# Candida albicans RPO21 – DNA-directed RNA polymerase subunit [A0A1D8PUA6]

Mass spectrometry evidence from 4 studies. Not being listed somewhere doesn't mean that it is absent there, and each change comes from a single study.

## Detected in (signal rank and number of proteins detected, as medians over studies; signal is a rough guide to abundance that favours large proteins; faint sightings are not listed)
cultured cells: #670 of 3600 (3 studies, 400 to 1100)
bone marrow-derived macrophages (Mus musculus with Candida albicans): #1800 of 9300 (1 study)

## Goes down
YNB-NAG vs YNB minimal medium — Candida albicans SC5314 cells — 1.5-fold (n=4)
Lee medium vs YNB minimal medium — Candida albicans SC5314 cells — 2.4-fold (n=4)